# HDDC2 (5'-deoxynucleotidase HDDC2) in Homo sapiens (entries 1 to 273 of 546)

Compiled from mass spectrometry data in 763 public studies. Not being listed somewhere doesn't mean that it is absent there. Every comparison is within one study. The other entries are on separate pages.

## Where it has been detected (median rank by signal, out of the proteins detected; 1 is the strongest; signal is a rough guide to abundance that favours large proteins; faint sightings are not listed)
• RCC4 cells — #280 of 6300 (1 study)
• 2-cell embryo — #480 of 6100 (1 study)
• germinal vesicle oocytes — #570 of 6000 (1 study)
• sperm — #550 of 2600 (9 studies, middle half 290 to 760)
• semen — #410 of 1300 (2 studies, 330 to 490)
• seminal plasma — #320 of 780 (1 study)
• MDA-MB-415 cells — #810 of 4000 (1 study)
• HEK293A cells — #890 of 4400 (1 study)
• blastocyst — #1100 of 5800 (1 study)
• Flp-In 293 cells — #1300 of 7700 (1 study)
• HEK293 Flp-In cells — #1300 of 8400 (1 study)
• ACH-3P cells — #750 of 2600 (1 study)
• H1299 cells — #1300 of 7300 (3 studies, 1200 to 1300)
• oocytes — #670 of 1900 (1 study)
• HEK293T cells (Homo sapiens with Severe acute respiratory syndrome coronavirus 2) — #1100 of 5200 (1 study)
• soleus muscle — #1100 of 4700 (2 studies, 680 to 1500)
• articular chondrocytes — #1400 of 7200 (1 study)
• medulloblastoma tumor — #1500 of 8300 (1 study)
• AMO-1 cells — #1200 of 5300 (1 study)
• testis — #1000 of 3900 (2 studies, 1000 to 1100)
• HEK293T cells — #1200 of 5300 (42 studies, middle half 1000 to 1700)
• right ventricle myocardium — #880 of 2600 (1 study)
• Jurkat cells — #1500 of 6500 (15 studies, middle half 1400 to 2300)
• Huh7 xenograft tumor (Homo sapiens with Mus musculus) — #1200 of 4400 (1 study)
• BeWo b30 cells — #1200 of 4000 (1 study)
• neutrophils — #1200 of 3900 (2 studies, 1000 to 1400)
• type 2 skeletal muscle fibers — #860 of 1900 (1 study)
• teratoma — #1200 of 3400 (1 study)
• MDA-MB-436 cells — #810 of 1600 (1 study)
• QBI-293 cells — #1700 of 7000 (1 study)
• telencephalic organoids — #1600 of 5900 (1 study)
• HCT-15 cells — #1600 of 5900 (2 studies, 780 to 2400)
• HEK293 cells — #1600 of 6000 (46 studies, middle half 1300 to 1800)
• lymphoma cell lines — #2000 of 9100 (1 study)
• exocrine pancreas — #1600 of 5800 (2 studies, 1500 to 1700)
• type 1 skeletal muscle fibers — #920 of 1900 (1 study)
• prostate cancer cells — #2100 of 9600 (1 study)
• 293T cells — #1200 of 3200 (1 study)
• intestine — #1100 of 2600 (1 study)
• iPSC-derived retinal pigment epithelium — #1900 of 7600 (1 study)
• NT2 cells — #1700 of 6100 (2 studies, 1100 to 2400)
• BT-20 cells — #1400 of 4000 (1 study)
• HepaRG cells — #1100 of 2400 (1 study)
• skin organoid epidermis — #1900 of 7100 (1 study)
• K562 cells — #1700 of 5900 (22 studies, middle half 1400 to 2200)
• left ventricle — #1600 of 5000 (5 studies, 1300 to 2300)
• heart — #1300 of 3100 (2 studies, 890 to 1700)
• MD55A3 cells — #2000 of 7700 (1 study)
• BT-474 cells — #2100 of 8000 (2 studies, 1700 to 2400)
• naive T cells — #1700 of 5400 (1 study)
• T-REx-293 cells — #2000 of 7100 (2 studies, 1900 to 2000)
• memory T cells — #1700 of 5500 (1 study)
• imBMEP-A cells — #1400 of 3500 (1 study)
• H460 cells — #1900 of 6500 (1 study)
• pelvis bone marrow — #1800 of 5500 (1 study)
• SW48 cells — #1400 of 3400 (1 study)
• brain organoids (Homo sapiens with Oropouche virus) — #1700 of 5200 (1 study)
• LNCaP-abl cells — #1000 of 1900 (1 study)
• bronchoalveolar lavage fluid — #1000 of 1800 (1 study)
• choroid plexus organoids — #1900 of 6300 (1 study)
• hepatic progenitor cells — #1400 of 3400 (1 study)
• left atrium — #1800 of 5300 (1 study)
• Caki-2 cells — #1400 of 3300 (1 study)
• medulloblastoma — #2200 of 7700 (2 studies, 1500 to 2900)
• left ventricle myocardium — #1300 of 2700 (2 studies, 1200 to 1400)
• hepatocyte-like cells — #1400 of 3300 (1 study)
• QH cells — #1500 of 3500 (1 study)
• RC-K8 cells — #2200 of 7800 (1 study)
• blood — #1500 of 3400 (1 study)
• A549-ACE2 cells (Homo sapiens with Severe acute respiratory syndrome-related coronavirus) — #1900 of 5700 (1 study)
• RS4;11 cells — #1900 of 5800 (1 study)
• bone marrow plasma cells — #1800 of 4900 (2 studies, 730 to 2800)
• A549-ACE2 cells (Homo sapiens with Severe acute respiratory syndrome coronavirus 2) — #1900 of 5700 (3 studies, 1500 to 3300)
• Expi293F cells — #1500 of 3400 (1 study)
• conventional CD4+ T cells — #1400 of 3000 (1 study)
• OCI-AML5 cells — #2000 of 5900 (1 study)
• right atrium — #1900 of 5200 (2 studies, 1800 to 1900)
• OPM-2 cells — #2300 of 8100 (1 study)
• A549-ACE2 cells — #2000 of 5700 (3 studies, 1600 to 3500)
• meningioma — #1200 of 2100 (1 study)
• induced regulatory T cells — #1500 of 3500 (1 study)
• medulla oblongata — #1400 of 2900 (1 study)
• low-density neutrophils — #1500 of 3100 (1 study)
• OCI-AML2 cells — #1900 of 5200 (2 studies, 1800 to 2000)
• HCCLM3 cells — #2000 of 5800 (1 study)
• B-ALL cells — #1100 of 1800 (1 study)
• SUP-T1 cells — #1400 of 2700 (2 studies, 1300 to 1500)
• iPS cells — #2300 of 7100 (2 studies, 1900 to 2700)
• iPSC-derived midbrain dopaminergic neurons — #2200 of 6800 (2 studies, 1500 to 3000)
• MCF10A cells — #2000 of 5200 (6 studies, 1600 to 3000)
• A549 cells (Homo sapiens with Influenza A virus) — #2000 of 5600 (3 studies, 2000 to 2400)
• HPB-ALL cells — #1600 of 3200 (1 study)
• lentoid bodies — #2600 of 8700 (1 study)
• Panc-1 cells — #2200 of 6200 (6 studies, 1500 to 2900)
• SK-MEL-28 cells — #2900 of 11000 (1 study)
• IMR-32 cells — #1600 of 3200 (1 study)
• stratum corneum — #1700 of 3500 (1 study)
• Burkitt lymphoma tumor — #2000 of 4900 (1 study)
• jejunal enterocytes — #2200 of 6200 (1 study)
• jejunal mucosa — #2300 of 6400 (1 study)
• induced neurons — #2300 of 6700 (4 studies, 1200 to 2900)
• synovial membrane — #2400 of 7000 (1 study)
• MV4-11 cells — #2300 of 6700 (5 studies, 1500 to 3400)
• regulatory T cells — #1600 of 3100 (1 study)
• hESC-derived organoids — #2400 of 7200 (1 study)
• UM-UC-3 cells — #1800 of 4100 (2 studies, 1300 to 2400)
• microglia — #2400 of 7200 (1 study)
• SK-OV-3 cells — #2000 of 4800 (3 studies, 2000 to 2500)
• pancreatic islets — #2100 of 5200 (2 studies, 2000 to 2200)
• synovial fibroblasts — #2300 of 6000 (1 study)
• kidney tubulointerstitium — #2400 of 6800 (1 study)
• RERF-LC-KJ cells — #1700 of 3300 (1 study)
• MCF-7 cells — #2200 of 5400 (25 studies, middle half 1600 to 2600)
• left atrial appendage — #1400 of 2200 (1 study)
• HMy2.C1R cells — #2600 of 7700 (1 study)
• A549 cells — #2400 of 6700 (22 studies, middle half 2100 to 3000)
• cerebral cortex — #2200 of 5500 (1 study)
• THP-1 cells — #2100 of 5100 (15 studies, middle half 1300 to 2500)
• MOLM-13 cells — #2600 of 7600 (2 studies, 2200 to 2900)
• neural progenitor cells — #2500 of 7300 (3 studies, 1600 to 4400)
• SK-BR-3 cells — #2000 of 4500 (2 studies, 1900 to 2100)
• skeletal muscle — #1500 of 2600 (10 studies, middle half 1100 to 1600)
• CD8+ T cells — #1600 of 2800 (2 studies, 1400 to 1800)
• skin tumor — #2400 of 6500 (1 study)
• BT40 cells — #2000 of 4600 (1 study)
• THP-1 macrophages — #2200 of 5200 (6 studies, 1800 to 3600)
• tear fluid — #1700 of 3100 (4 studies, 1200 to 1800)
• cerebral organoids — #2300 of 6100 (7 studies, 1500 to 3500)
• SKOV3-IP1 cells — #2400 of 6300 (1 study)
• HT-29 cells — #2600 of 7500 (5 studies, 1600 to 4400)
• SW620 cells — #2500 of 6800 (3 studies, 2300 to 4000)
• A549 cells (Homo sapiens with Influenza B virus) — #2200 of 5300 (1 study)
• skeletal muscle fibers — #1500 of 2300 (2 studies)
• Ramos cells — #2100 of 4500 (5 studies, 1500 to 2800)
• MelJuSo cells — #2500 of 6700 (1 study)
• pancreatic cancer cell lines — #1800 of 3500 (1 study)
• cerebellum — #1900 of 3700 (4 studies, 1300 to 2500)
• CD3+ T cells — #1700 of 3100 (1 study)
• MCF7-TR cells — #1700 of 3100 (1 study)
• chronic lymphocytic leukemia cells — #1900 of 3800 (3 studies, 1800 to 2000)
• mobilized peripheral blood CD34+ cells — #2900 of 8300 (1 study)
• iris — #1700 of 2800 (1 study)
• leukemic stem/progenitor cells — #2800 of 7800 (1 study)
• double-positive cells — #2400 of 5800 (1 study)
• KM12SM cells — #2600 of 6700 (1 study)
• iPSC-derived midbrain progenitor cells — #2600 of 6700 (1 study)
• thymus — #1800 of 3100 (1 study)
• umbilical cord blood — #1500 of 2200 (1 study)
• KARPAS-45 cells — #1900 of 3400 (1 study)
• Huh1 cells — #2500 of 5900 (2 studies, 2300 to 2600)
• LNCaP cells — #2600 of 6400 (4 studies, 1600 to 3900)
• DU145 cells — #2500 of 6200 (2 studies, 2300 to 2800)
• HCT116 cells — #2400 of 5700 (28 studies, middle half 1900 to 3000)
• subcutaneous adipose tissue — #2200 of 4800 (2 studies, 2200 to 2300)
• HCC1937 cells — #2100 of 4100 (1 study)
• SK-HEP-1 cells — #2000 of 3600 (1 study)
• H441 cells — #2900 of 7700 (2 studies, 2500 to 3200)
• P12-ICHIKAWA cells — #1900 of 3300 (1 study)
• prostate tumor orthograft (Homo sapiens with Mus musculus) — #1800 of 3000 (1 study)
• MOLT-16 cells — #1900 of 3400 (1 study)
• skeletal muscle myotubes — #1900 of 3400 (2 studies, 1800 to 2000)
• colon cancer cells — #2600 of 6100 (1 study)
• mesangial cells — #2700 of 6800 (1 study)
• frontal lobe — #1800 of 3000 (1 study)
• colorectal cancer organoids — #2600 of 6200 (3 studies, 2100 to 4000)
• HAP1 cells — #2800 of 7100 (10 studies, middle half 2200 to 3300)
• jejunal enteroids — #2700 of 6700 (1 study)
• stem cell-derived cardiomyocyte aggregates — #2100 of 4000 (1 study)
• substantia nigra — #2400 of 5000 (2 studies, 1600 to 3100)
• PeTa cells — #2000 of 3700 (1 study)
• A549 cells (Homo sapiens with Simian adenovirus Y25 with Severe acute respiratory syndrome coronavirus 2) — #2700 of 6400 (1 study)
• Ewing sarcoma xenograft tumors (Homo sapiens with Mus musculus) — #2500 of 5600 (1 study)
• DLD-1 cells — #2300 of 4600 (7 studies, 1400 to 2600)
• NT2-D1 cells — #2300 of 4800 (1 study)
• NCI-H2030 cells — #2700 of 6500 (2 studies, 2500 to 2900)
• BJ-5ta cells — #2700 of 6400 (1 study)
• LP-1 cells — #3000 of 8100 (1 study)
• naive pluripotent stem cells — #2200 of 4300 (1 study)
• MKL-1 cells (Homo sapiens with Merkel cell polyomavirus) — #2100 of 3900 (1 study)
• IGROV1 cells — #2400 of 5200 (1 study)
• anterior lens capsule — #2500 of 5500 (1 study)
• KM12C cells — #2800 of 6800 (1 study)
• CD4+ T cells — #2500 of 5300 (2 studies, 1300 to 3600)
• GAMG cells — #2800 of 7000 (2 studies, 2800 to 2900)
• MM6 cells — #2600 of 5900 (1 study)
• THP-1 cells (Homo sapiens with Semliki Forest virus) — #2400 of 4900 (1 study)
• ML-2 cells — #2600 of 5800 (1 study)
• diffuse intrinsic pontine glioma cells — #2100 of 3800 (1 study)
• HepG2 cells — #3000 of 7700 (13 studies, middle half 2700 to 3500)
• SU-DIPGXIII cells — #1800 of 2600 (1 study)
• iPSC-derived cardiomyocytes — #2800 of 6400 (4 studies, 2500 to 4000)
• NCI-H1650 cells — #2000 of 3300 (1 study)
• breast — #3000 of 7300 (1 study)
• pancreatic cancer cells — #2900 of 7000 (2 studies, 2800 to 3000)
• SK-N-BE(2) cells — #2800 of 6600 (2 studies, 1800 to 3800)
• MIA PaCa-2 cells — #2700 of 6000 (6 studies, 1400 to 3900)
• induced pluripotent stem cells — #3100 of 7800 (12 studies, middle half 2800 to 3600)
• HUVEC-CS cells — #2700 of 5900 (1 study)
• cardiac fibroblasts — #2200 of 3900 (1 study)
• embryonic stem cells — #3300 of 9000 (3 studies, 1900 to 5600)
• neurons — #2700 of 5800 (1 study)
• cardiac microtissue — #2000 of 3300 (1 study)
• Caki-1 cells — #2000 of 3400 (1 study)
• cartilage chondrocytes — #2000 of 3100 (1 study)
• urothelial cells (Homo sapiens with BK polyomavirus) — #3100 of 7500 (1 study)
• NIH:OVCAR-3 cells — #2500 of 4900 (1 study)
• kidney cortex — #2800 of 6200 (1 study)
• JHOC-5 cells — #2900 of 6900 (2 studies, 2600 to 3300)
• T47D cells — #2500 of 4800 (2 studies, 1600 to 3300)
• KURAMOCHI cells — #2500 of 5100 (1 study)
• hematopoietic stem cells — #2100 of 3500 (1 study)
• melanoma tumor — #1900 of 2700 (1 study)
• SKM-1 cells — #2800 of 6000 (1 study)
• heart left ventricle — #2600 of 5500 (3 studies, 1300 to 3000)
• activated CD4+ T cells — #2100 of 3400 (1 study)
• MOLT-4 cells — #2700 of 5600 (2 studies, 2600 to 2700)
• NCI-H1568 cells — #3000 of 7200 (1 study)
• Merkel cell carcinoma xenograft tumor (Homo sapiens with Mus musculus) — #3700 of 11000 (1 study)
• MM.1S cells — #2900 of 6400 (6 studies, 1900 to 4600)
• HaCaT cells — #3300 of 8400 (3 studies, 1700 to 4400)
• skin fibroblasts — #2700 of 5700 (3 studies, 2100 to 3200)
• premotor cortex — #2200 of 3700 (1 study)
• Flp-In T-REx 293 cells — #3300 of 8300 (1 study)
• mammary epithelial and breast cancer cell lines — #2400 of 4300 (1 study)
• U937 cells — #2600 of 5400 (6 studies, 290 to 3400)
• blood neutrophils — #2300 of 4100 (5 studies, 920 to 2500)
• HK-2 cells (Homo sapiens with Severe acute respiratory syndrome coronavirus 2) — #2400 of 4300 (1 study)
• cancer-associated fibroblasts — #3000 of 6700 (2 studies, 2300 to 3700)
• A375 cells — #2900 of 6200 (9 studies, middle half 2300 to 3100)
• myoblasts — #2100 of 3400 (1 study)
• dermal fibroblasts — #2700 of 5300 (6 studies, 1500 to 3900)
• ACHN cells — #2100 of 3400 (1 study)
• interventricular septum — #2700 of 5400 (1 study)
• kidney — #2400 of 4200 (4 studies, 1900 to 3500)
• myocardium — #2000 of 2800 (1 study)
• myotubes — #2600 of 4800 (1 study)
• MDA-MB-468 cells — #3200 of 7400 (2 studies, 2600 to 3800)
• glioblastoma cells — #3100 of 6800 (4 studies, 2100 to 3900)
• A375R cells — #2800 of 5600 (1 study)
• mesenchymal stem cells — #3100 of 6900 (2 studies, 2800 to 3300)
• stem cell-derived cerebral organoids — #2800 of 5600 (1 study)
• differentiated neural progenitor cells — #2900 of 5900 (1 study)
• urothelial cells — #3200 of 7500 (1 study)
• frontal cortex — #2800 of 5500 (2 studies, 2400 to 3100)
• ABC-1 cells — #2200 of 3300 (1 study)
• MEG-01 cells — #3200 of 7300 (2 studies, 2600 to 3900)
• Mono-Mac-6 cells — #2900 of 6000 (1 study)
• kidney organoids — #2200 of 3500 (1 study)
• perirhinal cortex — #2700 of 4900 (1 study)
• UT-7 cells — #2900 of 5900 (1 study)
• OCI-AML3 cells — #2500 of 4300 (3 studies, 2100 to 2500)
• SUM159PT cells — #2900 of 6000 (4 studies, 2200 to 4400)
• limbal epithelial stem cells — #2400 of 4100 (1 study)
• bone marrow mesenchymal stromal cells — #2900 of 5800 (1 study)
• skull — #2200 of 3300 (1 study)
• ES-2 cells — #2700 of 4800 (1 study)
• iPSC-derived neurons — #3100 of 6400 (2 studies, 2600 to 3600)
• VCaP cells — #3100 of 6300 (2 studies, 3000 to 3100)
• embryoid bodies — #3300 of 7200 (1 study)
• T2 cells — #2600 of 4700 (1 study)
• intestinal organoid monolayers (Homo sapiens with microbial community) — #3100 of 6300 (1 study)
• iPSC-derived macrophages — #3300 of 7200 (2 studies, 2900 to 3700)
• SK-MEL-2 cells — #3500 of 8000 (1 study)
• colorectal tumor — #3900 of 10000 (1 study)
• iPSC-derived cardiac cells — #3200 of 6800 (1 study)
• cultured cancer cells — #3600 of 8300 (1 study)
• prefrontal cortex — #2800 of 5100 (2 studies, 1000 to 4600)
• iPSC-derived neuronal cells — #3400 of 7600 (1 study)
• CD4+CCR6+ T cells — #2800 of 5000 (1 study)
• HGEK-16 gingival keratinocytes (Homo sapiens with Aggregatibacter aphrophilus) — #2300 of 3300 (1 study)
• OMM2.5 cells — #2300 of 3400 (1 study)
• myoblasts (Homo sapiens with Zika virus) — #2300 of 3300 (1 study)
• MDA-MB-231 cells — #3100 of 6200 (11 studies, middle half 2900 to 4000)